Proteome of whole Hypsibius exemplaris tardigrades, hydrated and NaCl-induced osmobiotic animals combined [1-245 of 1716]

Hypsibius exemplaris tardigrades were kept hydrated in buffer or exposed to 75 mM NaCl for five hours, which induces osmobiosis, a reversible dormant state in response to osmotic stress. Proteins were extracted from whole animals by ultrasonication and identified by label-free LC-MS/MS, and this list pools both conditions to describe the animal's overall protein content.

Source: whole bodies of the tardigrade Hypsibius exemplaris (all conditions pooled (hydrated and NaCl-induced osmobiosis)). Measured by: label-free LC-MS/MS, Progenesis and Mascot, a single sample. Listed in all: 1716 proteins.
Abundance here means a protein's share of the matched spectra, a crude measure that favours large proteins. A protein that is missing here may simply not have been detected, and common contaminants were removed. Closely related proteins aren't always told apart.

BV898_04117 (Vitellogenin-6): 3.1%; BV898_01897 (Myosin heavy chain, muscle): 1.9%; BV898_02877 (Actin, cytoplasmic 1): 1.8%; BV898_02601 (Paramyosin): 1.4%; BV898_04796 (Twitchin): 1.3%; BV898_02899 (Filamin-A): 0.77%; BV898_12494 (Spectrin alpha chain): 0.76%; BV898_08135 (Spectrin beta chain): 0.7%; BV898_02933 (Translocon-associated protein subunit gamma): 0.7%; BV898_03848 (Elongation factor 1-alpha): 0.69%; BV898_06676 (Phosphopyruvate hydratase): 0.64%; BV898_06528 (Ankyrin-2): 0.61%; BV898_00862 (Elongation factor 2): 0.53%; BV898_04401 (Heat shock protein 70 B2): 0.52%; BV898_04198 (ATP synthase subunit beta): 0.5%; BV898_00099 (Putative Apolipoprotein B-100): 0.49%; BV898_05466 (Papilin): 0.49%; BV898_00233 (Arginine kinase): 0.48%; BV898_10871 (Tropomyosin): 0.46%; BV898_03895 (Calreticulin): 0.46%; BV898_09557 (Tubulin beta chain): 0.45%; SAHS 33020 (Secretory-abundant heat soluble protein 33020): 0.44%.
BV898_12581 (78 kDa glucose-regulated protein): 0.44%; BV898_06581 (Glyceraldehyde-3-phosphate dehydrogenase): 0.43%; BV898_05797 (Heat shock cognate 71 kDa protein): 0.42%; SAHS 53582 (Secretory-abundant heat soluble protein 53582): 0.4%; BV898_08330 (Vitellogenin-6): 0.39%; BV898_03090 (Peptidyl-prolyl cis-trans isomerase): 0.38%; BV898_09343 (Alpha-1,4 glucan phosphorylase): 0.38%; BV898_06408 (Transketolase-like protein 2): 0.37%; BV898_09600 (14-3-3 protein zeta): 0.36%; BV898_01914 (H(+)-transporting two-sector ATPase): 0.35%; BV898_11321 (Transforming growth factor-beta-induced protein ig-h3): 0.35%; BV898_06826 (60 kDa heat shock protein, mitochondrial): 0.35%; BV898_02207 (Putative Apolipoprotein D): 0.35%; BV898_04023 (Catalase): 0.35%; BV898_00331 (Putative aminopeptidase W07G4.4): 0.35%; BV898_05798 (Heat shock protein HSP 90-alpha): 0.34%; BV898_12899 (Pyruvate carboxylase): 0.32%; BV898_08332 (Sodium/potassium-transporting ATPase subunit alpha): 0.31%; BV898_13788 (Nidogen-1): 0.31%; BV898_02624 (60S ribosomal protein L3): 0.29%; BV898_07018 (ShKT domain-containing protein): 0.29%; BV898_13233 (Aconitate hydratase, mitochondrial): 0.29%.
BV898_00505 (Pyruvate kinase): 0.29%; BV898_07445 (Glutamate dehydrogenase (NAD(P)(+))): 0.29%; BV898_11190 (Laminin subunit alpha): 0.29%; BV898_03990 (Clathrin heavy chain): 0.28%; BV898_10358 (Alpha-actinin, sarcomeric): 0.28%; BV898_02959 (Titin): 0.28%; BV898_00022 (Protein kinase domain-containing protein): 0.27%; BV898_05127 (Alcohol dehydrogenase): 0.27%; BV898_06842 (Neurofilament heavy polypeptide): 0.26%; BV898_13113 (60S ribosomal protein L4-B): 0.25%; BV898_10615 (40S ribosomal protein S2): 0.25%; BV898_05579 (Phosphoglycerate kinase): 0.24%; BV898_01613 (Histone H4): 0.24%; BV898_05575 (40S ribosomal protein S3-B): 0.23%; BV898_00053 (Phosphoglycerate mutase (2,3-diphosphoglycerate-independent)): 0.23%; BV898_10386 (Vacuolar proton pump subunit B): 0.23%; BV898_06829 (Citrate synthase): 0.23%; BV898_03794 (Tubulin alpha chain): 0.23%; BV898_09756 (Methyl-accepting transducer domain-containing protein): 0.23%; BV898_03598 (Dipeptidyl peptidase 3): 0.23%; BV898_02590 (Alanine--tRNA ligase): 0.22%; BV898_08827 (Guanine nucleotide-binding protein subunit beta-2-like 1): 0.21%.
BV898_06645 (Staphylococcal nuclease domain-containing protein): 0.21%; BV898_11621 (Calbindin-32): 0.21%; BV898_07022 (Formyltetrahydrofolate dehydrogenase): 0.21%; BV898_11122 (Eukaryotic translation initiation factor 5A): 0.21%; BV898_11018 (Glycerol-3-phosphate dehydrogenase): 0.21%; BV898_06991 (Neuroglian): 0.21%; BV898_13230 (Adenylyl cyclase-associated protein 1): 0.21%; BV898_03464 (Sushi domain-containing protein): 0.21%; BV898_06922 (CD109 antigen): 0.21%; BV898_03731 (Triosephosphate isomerase): 0.21%; BV898_03446 (6-phosphogluconate dehydrogenase, decarboxylating): 0.21%; BV898_00068 (Putative Myosin regulatory light chain sqh): 0.21%; BV898_04804 (Vesicle-fusing ATPase): 0.21%; BV898_11087 (Oxoglutarate dehydrogenase (succinyl-transferring)): 0.2%; BV898_12653 (40S ribosomal protein S4): 0.2%; BV898_11030 (Heat shock protein 105 kDa): 0.2%; BV898_04276 (Laminin subunit gamma-1): 0.2%; BV898_06823 (Protein disulfide-isomerase A3): 0.2%; BV898_00830 (60S acidic ribosomal protein P0): 0.2%; BV898_06377 (Chitin-binding type-2 domain-containing protein): 0.2%; A0A125S9M5 (Lamin-2): 0.2%; BV898_00195 (Metalloendopeptidase): 0.2%.
BV898_14299 (Glucose-6-phosphate isomerase): 0.2%; BV898_10135 (Calbindin-32): 0.2%; BV898_01102 (Isocitrate dehydrogenase): 0.2%; BV898_04010 (60S ribosomal protein L5): 0.2%; BV898_12670 (Putative Retinitis pigmentosa 9 protein-like protein): 0.19%; BV898_02280 (Dihydrolipoyl dehydrogenase): 0.19%; BV898_10247 (Nucleoside diphosphate kinase): 0.19%; BV898_08419 (Stress-70 protein, mitochondrial): 0.19%; BV898_12431 (Aspartate aminotransferase): 0.19%; BV898_13200 (Beta-glucosidase): 0.18%; BV898_13218 (Putative S-crystallin 3): 0.18%; BV898_04183 (Ig-like domain-containing protein): 0.18%; BV898_08459 (RNA helicase): 0.18%; BV898_03581 (Titin): 0.18%; SAHS 64681 (Secretory-abundant heat soluble protein 64681): 0.18%; BV898_07546 (Xanthine dehydrogenase): 0.18%; BV898_00289 (Actin-interacting protein 1): 0.18%; BV898_09325 (Aldose reductase): 0.18%; BV898_00396 (Annexin): 0.18%; BV898_04654 (Phosphoenolpyruvate carboxykinase (GTP)): 0.18%; BV898_06593 (Thioredoxin domain-containing protein): 0.17%; BV898_02206 (Rab GDP dissociation inhibitor beta): 0.17%.
BV898_10898 (Guanine nucleotide-binding protein G(S) subunit alpha): 0.17%; BV898_13965 (60S ribosomal protein L18): 0.17%; BV898_01838 (Malate dehydrogenase): 0.17%; BV898_06957 (Sodium/potassium-transporting ATPase subunit alpha): 0.17%; BV898_00824 (60S ribosomal protein L6): 0.16%; BV898_05850 (Adenylosuccinate synthetase): 0.16%; BV898_10304 (Putative Glutathione S-transferase 1): 0.16%; BV898_06985 (Fibronectin type III domain-containing protein): 0.16%; BV898_08951 (Putative Spermine oxidase): 0.16%; BV898_03338 (Putative Contactin-associated protein like 5-3): 0.16%; BV898_03596 (Transaldolase): 0.16%; BV898_06571 (3-ketoacyl-CoA thiolase, mitochondrial): 0.16%; BV898_13592 (HABP4_PAI-RBP1 domain-containing protein): 0.16%; BV898_07701 (ADP/ATP translocase): 0.16%; BV898_12585 (Putative Hematopoietic prostaglandin D synthase): 0.16%; BV898_10687 (Moesin/ezrin/radixin homolog 1): 0.16%; BV898_08081 (60S ribosomal protein L7a): 0.16%; BV898_10726 (Glycine--tRNA ligase): 0.15%; BV898_09679 (Cytoplasmic aconitate hydratase): 0.15%; CAHS 86272 (Cytosolic-abundant heat soluble protein 86272): 0.15%; BV898_04959 (40S ribosomal protein S9): 0.15%; BV898_03425 (Sodium/potassium-transporting ATPase subunit beta-2): 0.15%.
BV898_06407 (Glucose-6-phosphate 1-dehydrogenase): 0.15%; BV898_08873 (Calcium-transporting ATPase): 0.15%; BV898_08139 (40S ribosomal protein S23): 0.15%; BV898_01885 (40S ribosomal protein S6): 0.15%; BV898_05794 (Myo-inositol-1-phosphate synthase GAPDH-like domain-containing protein): 0.14%; BV898_03502 (Putative Glutathione S-transferase 1): 0.14%; BV898_02768 (Putative Translationally-controlled tumor protein-like protein): 0.14%; BV898_04277 (4-hydroxyphenylpyruvate dioxygenase): 0.14%; BV898_04810 (Vinculin): 0.14%; BV898_13613 (Vigilin): 0.14%; BV898_05623 (40S ribosomal protein S18): 0.14%; BV898_12971 (NmrA domain-containing protein): 0.14%; BV898_09870 (Ribosomal protein): 0.14%; BV898_07340 (Tubulin alpha chain): 0.14%; BV898_13219 (Putative Glutathione S-transferase 1): 0.14%; BV898_05089 (Quinone oxidoreductase): 0.14%; A0A0U2QHB6 (Ferritin): 0.14%; BV898_11225 (Serine hydroxymethyltransferase): 0.13%; BV898_00283 (Adseverin): 0.13%; BV898_04628 (Bifunctional purine biosynthesis protein ATIC): 0.13%; BV898_13884 (Pyruvate dehydrogenase E1 component subunit alpha): 0.13%; BV898_00941 (T-complex protein 1 subunit theta): 0.13%.
BV898_10635 (Ubiquitin-40S ribosomal protein S27a): 0.13%; BV898_12310 (Angiotensin-converting enzyme): 0.13%; BV898_04849 (Putative 40S ribosomal protein S17): 0.13%; BV898_10055 (DUF1254 domain-containing protein): 0.13%; BV898_03448 (Inorganic diphosphatase): 0.13%; BV898_00509 (Phosphoglucomutase-1): 0.13%; BV898_12338 (Metalloendopeptidase): 0.13%; BV898_08927 (Putative Hematopoietic prostaglandin D synthase): 0.13%; BV898_04316 (Putative Nascent polypeptide-associated complex subunit alpha-like protein 1): 0.12%; BV898_01079 (Glycine-rich cell wall structural protein 1.8-like): 0.12%; BV898_02263 (Sorbitol dehydrogenase): 0.12%; BV898_01512 (YD repeat-containing protein): 0.12%; BV898_04639 (Aldehyde dehydrogenase (NAD(+))): 0.12%; BV898_04022 (Catalase): 0.12%; BV898_02973 (Succinate dehydrogenase [ubiquinone] flavoprotein subunit, mitochondrial): 0.12%; BV898_06320 (Sucrase-isomaltase, intestinal): 0.12%; BV898_11473 (40S ribosomal protein S13): 0.12%; BV898_10873 (WH2 domain-containing protein): 0.12%; BV898_01078 (RNA-binding protein FUS): 0.12%; BV898_01277 (Laminin subunit beta-1): 0.12%; BV898_06702 (Putative Troponin T): 0.12%; BV898_13589 (PDZ domain-containing protein): 0.12%.
BV898_01769 (Pyruvate dehydrogenase E1 component subunit beta): 0.12%; BV898_05108 (Putative 60S ribosomal protein L22-like 1): 0.12%; BV898_02913 (Succinate--CoA ligase): 0.12%; BV898_01780 (Endoplasmin): 0.12%; BV898_09692 (Late embryogenesis abundant protein): 0.12%; BV898_11954 (Guanine nucleotide-binding protein G(I)/G(S)/G(T) subunit beta-1): 0.12%; BV898_02046 (Programmed cell death protein 4): 0.12%; BV898_06403 (T-complex protein 1 subunit gamma): 0.12%; CAHS 94205 (Cytosolic-abundant heat soluble protein 94205): 0.12%; BV898_06105 (Cpw-wpc domain-containing protein): 0.12%; BV898_11267 (Glycogen debranching enzyme): 0.12%; BV898_14025 (Putative Melanotransferrin): 0.12%; BV898_01427 (Adenosylhomocysteinase): 0.11%; BV898_12546 (Putative WD repeat and SOCS box-containing protein 1): 0.11%; BV898_09748 (Electron transfer flavoprotein subunit beta): 0.11%; BV898_04344 (Cytochrome c): 0.11%; BV898_00130 (Long-chain-fatty-acid--CoA ligase): 0.11%; BV898_01615 (Histone H2B): 0.11%; BV898_00014 (Fatty acid synthase): 0.11%; BV898_12517 (EF-hand domain-containing protein): 0.11%; BV898_07099 (Annexin): 0.11%; BV898_08210 (Chitin-binding type-2 domain-containing protein): 0.11%.
BV898_03587 (Basigin): 0.11%; BV898_09825 (40S ribosomal protein S7): 0.11%; BV898_12544 (Mucin-5AC): 0.11%; BV898_11681 (Protein mesh): 0.11%; BV898_00547 (Putative Phosphatidylethanolamine-binding protein-like protein F40A3.3): 0.11%; BV898_11115 (Calponin): 0.11%; BV898_09563 (Voltage-dependent anion-selective channel protein 2): 0.11%; BV898_13829 (Putative High mobility group protein DSP1): 0.11%; BV898_08672 (Aldehyde dehydrogenase, mitochondrial): 0.11%; BV898_07460 (Electron transfer flavoprotein subunit alpha): 0.11%; BV898_08412 (Profilin): 0.11%; BV898_00332 (Phosphotransferase): 0.11%; BV898_07283 (Xanthine dehydrogenase): 0.1%; BV898_11123 (40S ribosomal protein S21): 0.1%; BV898_06792 (60S ribosomal protein L13): 0.1%; BV898_02239 (Dolichyl-diphosphooligosaccharide--protein glycosyltransferase subunit 1): 0.1%; BV898_05699 (Mitochondrial-processing peptidase subunit beta): 0.1%; BV898_06945 (Putative Fatty acid-binding protein, heart): 0.1%; BV898_08848 (Putative 6-phosphogluconolactonase): 0.1%; BV898_06271 (Peptidyl-prolyl cis-trans isomerase): 0.1%; CAHS 89226 (Cytosolic-abundant heat soluble protein 89226): 0.1%; BV898_00533 (ApeC domain-containing protein): 0.1%.
BV898_09026 (DUF3757 domain-containing protein): 0.1%; BV898_04656 (5-oxoprolinase): 0.1%; BV898_10345 (Guanine nucleotide-binding protein G(Q) subunit alpha): 0.1%; BV898_08416 (Elongation factor Tu): 0.1%; BV898_02763 (Sushi domain-containing protein): 0.099%; BV898_09373 (Alpha-mannosidase): 0.099%; BV898_07769 (DUF3523 domain-containing protein): 0.099%; BV898_07257 (Counting factor associated protein D): 0.099%; BV898_00825 (Polyadenylate-binding protein): 0.099%; BV898_08762 (Troponin C): 0.099%; BV898_07547 (60S ribosomal protein L23): 0.099%; BV898_12492 (Spectrin alpha chain): 0.099%; BV898_04327 (Prolyl endopeptidase): 0.099%; BV898_08580 (Arylsulfatase J): 0.098%; BV898_12584 (Putative glutathione S-transferase 8): 0.098%; BV898_09451 (Alpha-galactosidase): 0.097%; BV898_08106 (Four and a half LIM domains protein 2): 0.097%; BV898_07952 (Very long-chain specific acyl-CoA dehydrogenase, mitochondrial): 0.096%; BV898_06078 (Metalloendopeptidase): 0.096%; BV898_06786 (Villin-1): 0.096%; BV898_00100 (Ectonucleoside triphosphate diphosphohydrolase 2): 0.096%; BV898_04288 (Putative Y-box factor-like protein): 0.096%.
BV898_01091 (Conserved secreted protein): 0.095%; BV898_05814 (Cytosolic-abundant heat soluble protein): 0.095%; BV898_11892 (Putative Elongation factor 1-delta): 0.095%.

Vitellogenin, the yolk precursor, heads the list, followed by muscle and cytoskeletal proteins such as myosin heavy chain, actin, paramyosin and twitchin. Two secretory-abundant heat-soluble (SAHS) proteins, a tardigrade-specific family linked to desiccation tolerance, rank among the more abundant proteins. Spectral counts, which underlie these estimates, tend to favour very large proteins.